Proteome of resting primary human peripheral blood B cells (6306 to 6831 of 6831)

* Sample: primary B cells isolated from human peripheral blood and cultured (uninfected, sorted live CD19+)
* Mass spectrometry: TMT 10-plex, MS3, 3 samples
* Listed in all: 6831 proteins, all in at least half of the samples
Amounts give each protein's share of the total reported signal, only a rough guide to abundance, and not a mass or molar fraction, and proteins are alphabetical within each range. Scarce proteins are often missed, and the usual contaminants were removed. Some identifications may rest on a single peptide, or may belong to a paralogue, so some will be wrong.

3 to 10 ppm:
* AAGAB (Alpha- and gamma-adaptin-binding protein p34)
* AASDH (Beta-alanine-activating enzyme)
* ABCB6 (ATP-binding cassette sub-family B member 6)
* ABHD17B (Alpha/beta hydrolase domain-containing protein 17B)
* ACY3 (N-acyl-aromatic-L-amino acid amidohydrolase (carboxylate-forming))
* ADAM9 (Disintegrin and metalloproteinase domain-containing protein 9)
* ADISSP (Adipose-secreted signaling protein)
* AGPAT2 (1-acyl-sn-glycerol-3-phosphate acyltransferase beta)
* AIRIM (AFG2-interacting ribosome maturation factor)
* AK1 (Adenylate kinase isoenzyme 1)
* AKT1S1 (Proline-rich AKT1 substrate 1)
* ALG14 (UDP-N-acetylglucosamine transferase subunit ALG14)
* ALG3 (Dol-P-Man:Man(5)GlcNAc(2)-PP-Dol alpha-1,3-mannosyltransferase)
* ALKBH1 (Nucleic acid dioxygenase ALKBH1)
* ALKBH6 (Probable RNA/DNA demethylase ALKBH6)
* ALPK1 (Alpha-protein kinase 1)
* AMBRA1 (Activating molecule in BECN1-regulated autophagy protein 1)
* AMD1 (S-adenosylmethionine decarboxylase proenzyme)
* AMMECR1 (Nuclear protein AMMECR1)
* ANKRA2 (Ankyrin repeat family A protein 2)
* ANO10 (Anoctamin-10)
* AP1AR (AP-1 complex-associated regulatory protein)
* AP4M1 (AP-4 complex subunit mu-1)
* APOD (Apolipoprotein D)
* APPBP2 (Amyloid protein-binding protein 2)
* ARHGAP11A (Rho GTPase-activating protein 11A)
* ARHGAP19 (Rho GTPase-activating protein 19)
* ARHGAP42 (Rho GTPase-activating protein 42)
* ARHGEF39 (Rho guanine nucleotide exchange factor 39)
* ARL13B (ADP-ribosylation factor-like protein 13B)
* ARSA (Arylsulfatase A)
* ARV1 (Protein ARV1)
* ASB3 (Ankyrin repeat and SOCS box protein 3)
* ASDURF (ASNSD1 upstream open reading frame protein)
* ASNSD1 (Asparagine synthetase domain-containing protein 1)
* ATF6 (Cyclic AMP-dependent transcription factor ATF-6 alpha)
* ATF6B (Cyclic AMP-dependent transcription factor ATF-6 beta)
* ATF7IP2 (Activating transcription factor 7-interacting protein 2)
* ATG4A (Cysteine protease ATG4A)
* ATG9A (Autophagy-related protein 9A)
* ATP13A3 (Polyamine-transporting ATPase 13A3)
* ATP9B (Probable phospholipid-transporting ATPase IIB)
* ATXN1 (Ataxin-1)
* AXIN1 (Axin-1)
* B4GALT1 (Beta-1,4-galactosyltransferase 1)
* BAIAP2L1 (BAR/IMD domain-containing adapter protein 2-like 1)
* BBC3 (Bcl-2-binding component 3, isoforms 1/2)
* BCORL1 (BCL-6 corepressor-like protein 1)
* BHLHE40 (Class E basic helix-loop-helix protein 40)
* BLTP1 (Bridge-like lipid transfer protein family member 1)
* BLZF1 (Golgin-45)
* BMAL1 (Basic helix-loop-helix ARNT-like protein 1)
* BOD1 (Biorientation of chromosomes in cell division protein 1)
* BORA (Protein aurora borealis)
* BRF2 (Transcription factor IIIB 50 kDa subunit)
* BTBD2 (BTB/POZ domain-containing protein 2)
* BTN2A1 (Butyrophilin subfamily 2 member A1)
* C2orf68 (UPF0561 protein C2orf68)
* C9orf40 (Uncharacterized protein C9orf40)
* CABLES1 (CDK5 and ABL1 enzyme substrate 1)
* CAMKMT (Calmodulin-lysine N-methyltransferase)
* CAMLG (Guided entry of tail-anchored proteins factor CAMLG)
* CARD6 (Caspase recruitment domain-containing protein 6)
* CASD1 (N-acetylneuraminate (7)9-O-acetyltransferase)
* CBFA2T2 (Protein CBFA2T2)
* CCDC61 (Centrosomal protein CCDC61)
* CCDC85B (Coiled-coil domain-containing protein 85B)
* CCSER1 (Serine-rich coiled-coil domain-containing protein 1)
* CCSER2 (Serine-rich coiled-coil domain-containing protein 2)
* CD84 (SLAM family member 5)
* CDAN1 (Codanin-1)
* CDC34 (Ubiquitin-conjugating enzyme E2 R1)
* CDC42BPA (Serine/threonine-protein kinase MRCK alpha)
* CDC42EP3 (Cdc42 effector protein 3)
* CDT1 (DNA replication factor Cdt1)
* CEND1 (Cell cycle exit and neuronal differentiation protein 1)
* CENPL (Centromere protein L)
* CENPO (Centromere protein O)
* CENPP (Centromere protein P)
* CENPS (Centromere protein S)
* CEP104 (Centrosomal protein of 104 kDa)
* CEP89 (Centrosomal protein of 89 kDa)
* CERS6 (Ceramide synthase 6)
* CGN (Cingulin)
* CHPF2 (Chondroitin sulfate glucuronyltransferase)
* CHPT1 (Cholinephosphotransferase 1)
* CHST12 (Carbohydrate sulfotransferase 12)
* CIAO2A (Cytosolic iron-sulfur assembly component 2A)
* CIAO2B (Cytosolic iron-sulfur assembly component 2B)
* CKS1B (Cyclin-dependent kinases regulatory subunit 1)
* CLK4 (Dual specificity protein kinase CLK4)
* COL16A1 (Collagen alpha-1(XVI) chain)
* COL9A2 (Collagen alpha-2(IX) chain)
* CPD (Carboxypeptidase D)
* CRIPT (Cysteine-rich PDZ-binding protein)
* CRYBG3 (Very large A-kinase anchor protein)
* CTNNB1 (Catenin beta-1)
* CTSO (Cathepsin O)
* CTTNBP2NL (CTTNBP2 N-terminal-like protein)
* CUL9 (Cullin-9)
* CYTH2 (Cytohesin-2)
* CYTH4 (Cytohesin-4)
* DAD1 (Dolichyl-diphosphooligosaccharide--protein glycosyltransferase subunit DAD1)
* DAPK2 (Death-associated protein kinase 2)
* DCUN1D3 (DCN1-like protein 3)
* DECR2 (Peroxisomal 2,4-dienoyl-CoA reductase [(3E)-enoyl-CoA-producing])
* DEGS1 (Sphingolipid delta(4)-desaturase DES1)
* DESI2 (Deubiquitinase DESI2)
* DGCR6L (Protein DGCR6L)
* DGKH (Diacylglycerol kinase eta)
* DGKQ (Diacylglycerol kinase theta)
* DHRS11 (Dehydrogenase/reductase SDR family member 11)
* DLG3 (Disks large homolog 3)
* DPY19L3 (Protein C-mannosyl-transferase DPY19L3)
* DTWD1 (tRNA-uridine aminocarboxypropyltransferase 1)
* DTWD2 (tRNA-uridine aminocarboxypropyltransferase 2)
* DUSP10 (Dual specificity protein phosphatase 10)
* DYNC2LI1 (Cytoplasmic dynein 2 light intermediate chain 1)
* EEF1A1 (Elongation factor 1-alpha 1)
* EEF1AKMT1 (EEF1A lysine methyltransferase 1)
* EI24 (Etoposide-induced protein 2.4 homolog)
* EIF2AK1 (Eukaryotic translation initiation factor 2-alpha kinase 1)
* EIF4EBP1 (Eukaryotic translation initiation factor 4E-binding protein 1)
* ELMOD2 (ELMO domain-containing protein 2)
* ELP5 (Elongator complex protein 5)
* EMC4 (ER membrane protein complex subunit 4)
* EMC7 (Endoplasmic reticulum membrane protein complex subunit 7)
* ENOX2 (Ecto-NOX disulfide-thiol exchanger 2)
* EPS8L2 (Epidermal growth factor receptor kinase substrate 8-like protein 2)
* ERCC8 (DNA excision repair protein ERCC-8)
* FAM118B (Protein FAM118B)
* FAM47A (Protein FAM47A)
* FAN1 (Fanconi-associated nuclease 1)
* FAR1 (Fatty acyl-CoA reductase 1)
* FASTKD1 (FAST kinase domain-containing protein 1, mitochondrial)
* FBN1 (Fibrillin-1)
* FBXL8 (F-box/LRR-repeat protein 8)
* FBXO44 (F-box only protein 44)
* FBXO46 (F-box only protein 46)
* FEM1B (Protein fem-1 homolog B)
* FKBP7 (Peptidyl-prolyl cis-trans isomerase FKBP7)
* FLVCR1 (Choline/ethanolamine transporter FLVCR1)
* FMO4 (Dimethylaniline monooxygenase [N-oxide-forming] 4)
* FNDC3B (Fibronectin type III domain-containing protein 3B)
* FOXP4 (Forkhead box protein P4)
* GALNT10 (Polypeptide N-acetylgalactosaminyltransferase 10)
* GCNT1 (Beta-1,3-galactosyl-O-glycosyl-glycoprotein beta-1,6-N-acetylglucosaminyltransferase)
* GCSAM (Germinal center-associated signaling and motility protein)
* GEN1 (Flap endonuclease GEN homolog 1)
* GET1 (Guided entry of tail-anchored proteins factor 1)
* GGH (Gamma-glutamyl hydrolase)
* GIMAP4 (GTPase IMAP family member 4)
* GINS4 (DNA replication complex GINS protein SLD5)
* GIPC1 (PDZ domain-containing protein GIPC1)
* GLA (Alpha-galactosidase A)
* GNA15 (Guanine nucleotide-binding protein subunit alpha-15)
* GPATCH2L (G patch domain-containing protein 2-like)
* GPR107 (Protein GPR107)
* GPR180 (Integral membrane protein GPR180)
* GRPEL2 (GrpE protein homolog 2, mitochondrial)
* GSKIP (GSK3B-interacting protein)
* GSTM2 (Glutathione S-transferase Mu 2)
* GSTM3 (Glutathione S-transferase Mu 3)
* GTSF1 (Gametocyte-specific factor 1)
* HABP2 (Factor VII-activating protease)
* HAGHL (Hydroxyacylglutathione hydrolase-like protein)
* HDAC8 (Histone deacetylase 8)
* HEATR5A (HEAT repeat-containing protein 5A)
* HIPK2 (Homeodomain-interacting protein kinase 2)
* HOOK2 (Protein Hook homolog 2)
* IFNAR1 (Interferon alpha/beta receptor 1)
* IFT122 (Intraflagellar transport protein 122 homolog)
* IFT70A (Intraflagellar transport protein 70A)
* IFT88 (Intraflagellar transport protein 88 homolog)
* IL27RA (Interleukin-27 receptor subunit alpha)
* IL2RA (Interleukin-2 receptor subunit alpha)
* ING2 (Inhibitor of growth protein 2)
* INVS (Inversin)
* IPO13 (Importin-13)
* IRAK3 (Interleukin-1 receptor-associated kinase 3)
* IRF7 (Interferon regulatory factor 7)
* ITGAX (Integrin alpha-X)
* ITGB1BP1 (Integrin beta-1-binding protein 1)
* ITM2B (Integral membrane protein 2B)
* KATNAL1 (Katanin p60 ATPase-containing subunit A-like 1)
* KATNBL1 (KATNB1-like protein 1)
* KCNN4 (Intermediate conductance calcium-activated potassium channel protein 4)
* KCNQ5 (Potassium voltage-gated channel subfamily KQT member 5)
* KCTD20 (BTB/POZ domain-containing protein KCTD20)
* KIAA0513 (Uncharacterized protein KIAA0513)
* KIF18B (Kinesin-like protein KIF18B)
* KIZ (Centrosomal protein kizuna)
* KRCC1 (Lysine-rich coiled-coil protein 1)
* L3HYPDH (Trans-3-hydroxy-L-proline dehydratase)
* L3MBTL2 (Lethal(3)malignant brain tumor-like protein 2)
* L3MBTL4 (Lethal(3)malignant brain tumor-like protein 4)
* LARP1B (La-related protein 1B)
* LATS1 (Serine/threonine-protein kinase LATS1)
* LENG9 (Leukocyte receptor cluster member 9)
* LMO4 (LIM domain transcription factor LMO4)
* LPIN2 (Phosphatidate phosphatase LPIN2)
* LRP10 (Low-density lipoprotein receptor-related protein 10)
* LSM11 (U7 snRNA-associated Sm-like protein LSm11)
* LTO1 (Protein LTO1 homolog)
* LYSMD1 (LysM and putative peptidoglycan-binding domain-containing protein 1)
* MAFF (Transcription factor MafF)
* MAFK (Transcription factor MafK)
* MAGED1 (Melanoma-associated antigen D1)
* MAGEH1 (Melanoma-associated antigen H1)
* MAN2C1 (Alpha-mannosidase 2C1)
* MANBA (Beta-mannosidase)
* MARCHF7 (E3 ubiquitin-protein ligase MARCHF7)
* MCL1 (Induced myeloid leukemia cell differentiation protein Mcl-1)
* MDM2 (E3 ubiquitin-protein ligase Mdm2)
* METTL2B (tRNA N(3)-cytidine methyltransferase METTL2B)
* MFHAS1 (Malignant fibrous histiocytoma-amplified sequence 1)
* MIB2 (E3 ubiquitin-protein ligase MIB2)
* MID1IP1 (Mid1-interacting protein 1)
* MINDY3 (Ubiquitin carboxyl-terminal hydrolase MINDY-3)
* MKNK1 (MAP kinase-interacting serine/threonine-protein kinase 1)
* MMACHC (Cyanocobalamin reductase / alkylcobalamin dealkylase)
* MMS22L (Protein MMS22-like)
* MPC2 (Mitochondrial pyruvate carrier 2)
* MR1 (Major histocompatibility complex class I-related protein 1)
* MREG (Melanoregulin)
* MRPL33 (Large ribosomal subunit protein bL33m)
* MRPS18C (Small ribosomal subunit protein bS18m)
* MSL3 (MSL complex subunit 3)
* MSTO1 (Protein misato homolog 1)
* MTFR1 (Mitochondrial fission regulator 1)
* MTMR2 (Phosphatidylinositol-3,5-bisphosphate 3-phosphatase MTMR2)
* MTRR (Methionine synthase reductase)
* MZT2A (Mitotic-spindle organizing protein 2A)
* N4BP3 (NEDD4-binding protein 3)
* NAA38 (N-alpha-acetyltransferase 38, NatC auxiliary subunit)
* NAA40 (N-alpha-acetyltransferase 40)
* NABP1 (SOSS complex subunit B2)
* NAGLU (Alpha-N-acetylglucosaminidase)
* NAT9 (Alpha/beta-tubulin-N-acetyltransferase 9)
* NBEAL1 (Neurobeachin-like protein 1)
* NBR1 (Next to BRCA1 gene 1 protein)
* NCBP2AS2 (Protein NCBP2AS2)
* NCKAP5L (Nck-associated protein 5-like)
* NCOA1 (Nuclear receptor coactivator 1)
* NEDD4L (E3 ubiquitin-protein ligase NEDD4-like)
* NEK8 (Serine/threonine-protein kinase Nek8)
* NEU1 (Sialidase-1)
* NFKBIL1 (NF-kappa-B inhibitor-like protein 1)
* NIBAN2 (Protein Niban 2)
* NIPAL2 (NIPA-like protein 2)
* NKIRAS1 (NF-kappa-B inhibitor-interacting Ras-like protein 1)
* NR1H2 (Oxysterols receptor LXR-beta)
* NRGN (Neurogranin)
* NUP43 (Nucleoporin Nup43)
* NUS1 (Dehydrodolichyl diphosphate synthase complex subunit NUS1)
* OCC1 (Overexpressed in colon carcinoma 1 protein)
* OSBPL1A (Oxysterol-binding protein-related protein 1)
* OXNAD1 (Oxidoreductase NAD-binding domain-containing protein 1)
* PACS2 (Phosphofurin acidic cluster sorting protein 2)
* PALB2 (Partner and localizer of BRCA2)
* PAPOLG (Poly(A) polymerase gamma)
* PARP3 (Protein mono-ADP-ribosyltransferase PARP3)
* PCBD1 (Pterin-4-alpha-carbinolamine dehydratase)
* PCYOX1L (Prenylcysteine oxidase 1-like)
* PDCD7 (Programmed cell death protein 7)
* PDCL (Phosducin-like protein)
* PDE6D (Retinal rod rhodopsin-sensitive cGMP 3',5'-cyclic phosphodiesterase subunit delta)
* PDE7A (High affinity 3',5'-cyclic-AMP phosphodiesterase 7A)
* PDF (Peptide deformylase, mitochondrial)
* PDK1 ([Pyruvate dehydrogenase (acetyl-transferring)] kinase isozyme 1, mitochondrial)
* PELI1 (E3 ubiquitin-protein ligase pellino homolog 1)
* PER1 (Period circadian protein homolog 1)
* PEX5 (Peroxisomal targeting signal 1 receptor)
* PHF19 (PHD finger protein 19)
* PHLDB3 (Pleckstrin homology-like domain family B member 3)
* PIGA (Phosphatidylinositol N-acetylglucosaminyltransferase subunit A)
* PIK3R6 (Phosphoinositide 3-kinase regulatory subunit 6)
* PIM2 (Serine/threonine-protein kinase pim-2)
* PIP5K1B (Phosphatidylinositol 4-phosphate 5-kinase type-1 beta)
* PKLR (Pyruvate kinase PKLR)
* PKMYT1 (Membrane-associated tyrosine- and threonine-specific cdc2-inhibitory kinase)
* PKNOX1 (Homeobox protein PKNOX1)
* PLA2G4B (Cytosolic phospholipase A2 beta)
* PLAGL2 (Zinc finger protein PLAGL2)
* PLEKHA8 (Pleckstrin homology domain-containing family A member 8)
* PLEKHB2 (Pleckstrin homology domain-containing family B member 2)
* PLEKHF1 (Pleckstrin homology domain-containing family F member 1)
* PLS1 (Plastin-1)
* PLSCR1 (Phospholipid scramblase 1)
* PMS2CL (Protein PMS2CL)
* PNPLA2 (Patatin-like phospholipase domain-containing protein 2)
* PODXL (Podocalyxin)
* POLE4 (DNA polymerase epsilon subunit 4)
* POLI (DNA polymerase iota)
* POLR1H (DNA-directed RNA polymerase I subunit RPA12)
* POLR3H (DNA-directed RNA polymerase III subunit RPC8)
* PPCDC (Phosphopantothenoylcysteine decarboxylase)
* PPP1R14B (Protein phosphatase 1 regulatory subunit 14B)
* PPP2R3B (Serine/threonine-protein phosphatase 2A regulatory subunit B'' subunit beta)
* PRDM1 (PR domain zinc finger protein 1)
* PRKCA (Protein kinase C alpha type)
* PRPF40B (Pre-mRNA-processing factor 40 homolog B)
* PRR14 (Proline-rich protein 14)
* PTAR1 (Protein prenyltransferase alpha subunit repeat-containing protein 1)
* PTOV1 (Prostate tumor-overexpressed gene 1 protein)
* QPCTL (Glutaminyl-peptide cyclotransferase-like protein)
* QSER1 (Glutamine and serine-rich protein 1)
* RAB4A (Ras-related protein Rab-4A)
* RANBP6 (Ran-binding protein 6)
* RANGRF (Ran guanine nucleotide release factor)
* RASAL1 (RasGAP-activating-like protein 1)
* RBM41 (RNA-binding protein 41)
* REEP3 (Receptor expression-enhancing protein 3)
* RETREG3 (Reticulophagy regulator 3)
* REV3L (DNA polymerase zeta catalytic subunit)
* RHOH (Rho-related GTP-binding protein RhoH)
* RHPN2 (Rhophilin-2)
* RIC1 (Guanine nucleotide exchange factor subunit RIC1)
* RNF138 (E3 ubiquitin-protein ligase RNF138)
* RNF145 (RING finger protein 145)
* RNF181 (E3 ubiquitin-protein ligase RNF181)
* RNF187 (E3 ubiquitin-protein ligase RNF187)
* RNF8 (E3 ubiquitin-protein ligase RNF8)
* RPS6KC1 (Ribosomal protein S6 kinase delta-1)
* RUNDC1 (RUN domain-containing protein 1)
* S100A13 (Protein S100-A13)
* S100PBP (S100P-binding protein)
* SAMTOR (S-adenosylmethionine sensor upstream of mTORC1)
* SCAP (Sterol regulatory element-binding protein cleavage-activating protein)
* SCCPDH (Saccharopine dehydrogenase-like oxidoreductase)
* SCMH1 (Polycomb protein SCMH1)
* SECISBP2 (Selenocysteine insertion sequence-binding protein 2)
* SENP8 (Sentrin-specific protease 8)
* SEPTIN10 (Septin-10)
* SERINC1 (Serine incorporator 1)
* SESTD1 (SEC14 domain and spectrin repeat-containing protein 1)
* SETD5 (Histone-lysine N-methyltransferase SETD5)
* SETD6 (N-lysine methyltransferase SETD6)
* SFXN2 (Sideroflexin-2)
* SGF29 (SAGA-associated factor 29)
* SH3BP2 (SH3 domain-binding protein 2)
* SHCBP1 (SHC SH2 domain-binding protein 1)
* SHKBP1 (SH3KBP1-binding protein 1)
* SHQ1 (Protein SHQ1 homolog)
* SIGLEC10 (Sialic acid-binding Ig-like lectin 10)
* SIVA1 (Apoptosis regulatory protein Siva)
* SKIL (Ski-like protein)
* SLAIN1 (SLAIN motif-containing protein 1)
* SLC25A17 (Peroxisomal membrane protein PMP34)
* SLC25A33 (Solute carrier family 25 member 33)
* SLC27A3 (Long-chain fatty acid transport protein 3)
* SLC30A7 (Zinc transporter 7)
* SLC7A6 (Y+L amino acid transporter 2)
* SLF1 (SMC5-SMC6 complex localization factor protein 1)
* SLX4 (Structure-specific endonuclease subunit SLX4)
* SLX4IP (Protein SLX4IP)
* SMURF2 (E3 ubiquitin-protein ligase SMURF2)
* SMYD3 (Histone-lysine N-methyltransferase SMYD3)
* SNAPC2 (snRNA-activating protein complex subunit 2)
* SNTB2 (Beta-2-syntrophin)
* SNX25 (Sorting nexin-25)
* SOWAHD (Ankyrin repeat domain-containing protein SOWAHD)
* SS18L1 (Calcium-responsive transactivator)
* SS18L2 (SS18-like protein 2)
* SSBP4 (Single-stranded DNA-binding protein 4)
* ST3GAL1 (CMP-N-acetylneuraminate-beta-galactosamide-alpha-2,3-sialyltransferase 1)
* STOM (Stomatin)
* STRADA (STE20-related kinase adapter protein alpha)
* SUCO (SUN domain-containing ossification factor)
* SUV39H2 (Histone-lysine N-methyltransferase SUV39H2)
* TAMM41 (Phosphatidate cytidylyltransferase, mitochondrial)
* TBC1D20 (TBC1 domain family member 20)
* TBC1D8B (TBC1 domain family member 8B)
* TBXAS1 (Thromboxane-A synthase)
* TCEAL1 (Transcription elongation factor A protein-like 1)
* TCF7 (Transcription factor 7)
* TECPR2 (Tectonin beta-propeller repeat-containing protein 2)
* TEPSIN (AP-4 complex accessory subunit Tepsin)
* TET2 (Methylcytosine dioxygenase TET2)
* TET3 (Methylcytosine dioxygenase TET3)
* TEX30 (Testis-expressed protein 30)
* TM7SF3 (Transmembrane 7 superfamily member 3)
* TMCO6 (Transmembrane and coiled-coil domain-containing protein 6)
* TMED8 (Protein TMED8)
* TMEM120A (Transmembrane protein 120A)
* TMEM143 (Transmembrane protein 143)
* TMEM160 (Transmembrane protein 160)
* TMEM230 (Transmembrane protein 230)
* TMEM248 (Transmembrane protein 248)
* TMEM259 (Membralin)
* TMEM39B (Transmembrane protein 39B)
* TMEM70 (Transmembrane protein 70, mitochondrial)
* TMEM9B (Transmembrane protein 9B)
* TNFSF4 (Tumor necrosis factor ligand superfamily member 4)
* TOMM40L (Mitochondrial import receptor subunit TOM40B)
* TPCN1 (Two pore channel protein 1)
* TRAK1 (Trafficking kinesin-binding protein 1)
* TRAK2 (Trafficking kinesin-binding protein 2)
* TREML2 (Trem-like transcript 2 protein)
* TRERF1 (Transcriptional-regulating factor 1)
* TRIM11 (E3 ubiquitin-protein ligase TRIM11)
* TRIM8 (E3 ubiquitin-protein ligase TRIM8)
* TRMT44 (Probable tRNA (uracil-O(2)-)-methyltransferase)
* TRMT61A (tRNA (adenine(58)-N(1))-methyltransferase catalytic subunit TRMT61A)
* TSTD2 (Thiosulfate sulfurtransferase/rhodanese-like domain-containing protein 2)
* TTC21B (Tetratricopeptide repeat protein 21B)
* TTC31 (Tetratricopeptide repeat protein 31)
* TTC5 (Tetratricopeptide repeat protein 5)
* TVP23B (Golgi apparatus membrane protein TVP23 homolog B)
* UBE2A (Ubiquitin-conjugating enzyme E2 A)
* UBE2D3 (Ubiquitin-conjugating enzyme E2 D3)
* UBE2J2 (Ubiquitin-conjugating enzyme E2 J2)
* UBE2W (Ubiquitin-conjugating enzyme E2 W)
* UBP1 (Upstream-binding protein 1)
* UBXN2B (UBX domain-containing protein 2B)
* UGT8 (2-hydroxyacylsphingosine 1-beta-galactosyltransferase)
* UQCC4 (Ubiquinol-cytochrome c reductase complex assembly factor 4)
* UQCC5 (Ubiquinol-cytochrome c reductase complex assembly factor 5)
* UQCC6 (Ubiquinol-cytochrome c reductase complex assembly factor 6)
* USP12 (Ubiquitin carboxyl-terminal hydrolase 12)
* USP38 (Ubiquitin carboxyl-terminal hydrolase 38)
* UST (Uronyl 2-sulfotransferase)
* UXT (Protein UXT)
* VEZT (Vezatin)
* VPS13B (Intermembrane lipid transfer protein VPS13B)
* VPS54 (Vacuolar protein sorting-associated protein 54)
* WDR19 (WD repeat-containing protein 19)
* WIPF2 (WAS/WASL-interacting protein family member 2)
* WRAP53 (Telomerase Cajal body protein 1)
* XXYLT1 (Xyloside xylosyltransferase 1)
* YOD1 (Ubiquitin thioesterase OTU1)
* YRDC (Threonylcarbamoyl-AMP synthase)
* ZBTB10 (Zinc finger and BTB domain-containing protein 10)
* ZBTB43 (Zinc finger and BTB domain-containing protein 43)
* ZCCHC2 (Zinc finger CCHC domain-containing protein 2)
* ZCCHC3 (Zinc finger CCHC domain-containing protein 3)
* ZDBF2 (DBF4-type zinc finger-containing protein 2)
* ZDHHC20 (Palmitoyltransferase ZDHHC20)
* ZFAT (Zinc finger protein ZFAT)
* ZFYVE27 (Protrudin)
* ZNF226 (Zinc finger protein 226)
* ZNF275 (Zinc finger protein 275)
* ZNF395 (Zinc finger protein 395)
* ZNF428 (Zinc finger protein 428)
* ZNF430 (Zinc finger protein 430)
* ZNF444 (Zinc finger protein 444)
* ZNF516 (Zinc finger protein 516)
* ZNF518A (Zinc finger protein 518A)
* ZNF525 (Zinc finger protein 525)
* ZNF562 (Zinc finger protein 562)
* ZNF580 (Zinc finger protein 580)
* ZNF587B (Zinc finger protein 587B)
* ZNF595 (Zinc finger protein 595)
* ZNF616 (Zinc finger protein 616)
* ZNF655 (Zinc finger protein 655)
* ZNF669 (Zinc finger protein 669)
* ZNF706 (Zinc finger protein 706)
* ZNF710 (Zinc finger protein 710)
* ZNF773 (Zinc finger protein 773)
* ZNF814 (Zinc finger protein 814)
* ZNF816 (Zinc finger protein 816)
* ZNF827 (Zinc finger protein 827)
* ZNF841 (Zinc finger protein 841)
* ZNF850 (Zinc finger protein 850)
* ZNF92 (Zinc finger protein 92)
* ZRANB3 (DNA annealing helicase and endonuclease ZRANB3)

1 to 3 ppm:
* APLF (Aprataxin and PNK-like factor)
* ATAT1 (Alpha-tubulin N-acetyltransferase 1)
* ATP8B2 (Phospholipid-transporting ATPase ID)
* BCAT1 (Branched-chain-amino-acid aminotransferase, cytosolic)
* CCK (Cholecystokinin)
* CDCA8 (Borealin)
* CDR2 (Cerebellar degeneration-related protein 2)
* CKB (Creatine kinase B-type)
* CLUAP1 (Clusterin-associated protein 1)
* CNEP1R1 (Nuclear envelope phosphatase-regulatory subunit 1)
* COA4 (Cytochrome c oxidase assembly factor 4 homolog, mitochondrial)
* CSPP1 (Centrosome and spindle pole-associated protein 1)
* DBF4 (Protein DBF4 homolog A)
* DOCK6 (Dedicator of cytokinesis protein 6)
* DUSP7 (Dual specificity protein phosphatase 7)
* ENG (Endoglin)
* ERN1 (Serine/threonine-protein kinase/endoribonuclease IRE1)
* FAAP100 (Fanconi anemia core complex-associated protein 100)
* FAM222B (Protein FAM222B)
* ICA1L (Islet cell autoantigen 1-like protein)
* IMMP2L (Mitochondrial inner membrane protease subunit 2)
* IP6K2 (Inositol hexakisphosphate kinase 2)
* KLHL12 (Kelch-like protein 12)
* KLHL9 (Kelch-like protein 9)
* KPNA3 (Importin subunit alpha-4)
* NAT1 (Arylamine N-acetyltransferase 1)
* NRROS (Transforming growth factor beta activator LRRC33)
* NUMBL (Numb-like protein)
* PEX12 (Peroxisome assembly protein 12)
* PEX7 (Peroxisomal targeting signal 2 receptor)
* PMAIP1 (Phorbol-12-myristate-13-acetate-induced protein 1)
* PRMT7 (Protein arginine N-methyltransferase 7)
* PROSER2 (Proline and serine-rich protein 2)
* PTDSS2 (Phosphatidylserine synthase 2)
* PWWP3A (PWWP domain-containing DNA repair factor 3A)
* RAB33A (Ras-related protein Rab-33A)
* REC8 (Meiotic recombination protein REC8 homolog)
* RMND1 (Required for meiotic nuclear division protein 1 homolog)
* RPLP1 (Large ribosomal subunit protein P1)
* RXRA (Retinoic acid receptor RXR-alpha)
* SELENOK (Selenoprotein K)
* SLC39A14 (Metal cation symporter ZIP14)
* SMIM19 (Small integral membrane protein 19)
* SPINDOC (Spindlin interactor and repressor of chromatin-binding protein)
* TCEAL8 (Transcription elongation factor A protein-like 8)
* TESC (Calcineurin B homologous protein 3)
* TESPA1 (Protein TESPA1)
* TM2D3 (TM2 domain-containing protein 3)
* TMEM237 (Transmembrane protein 237)
* TOB2 (Protein Tob2)
* TRPM2 (Transient receptor potential cation channel subfamily M member 2)
* TSPYL5 (Testis-specific Y-encoded-like protein 5)
* TXLNB (Beta-taxilin)
* UBE2T (Ubiquitin-conjugating enzyme E2 T)
* UBTD2 (Ubiquitin domain-containing protein 2)
* VMP1 (Vacuole membrane protein 1)
* YIPF5 (Protein YIPF5)
* ZNF274 (Neurotrophin receptor-interacting factor homolog)
* ZNF566 (Zinc finger protein 566)

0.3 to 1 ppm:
* SLC39A8 (Metal cation symporter ZIP8)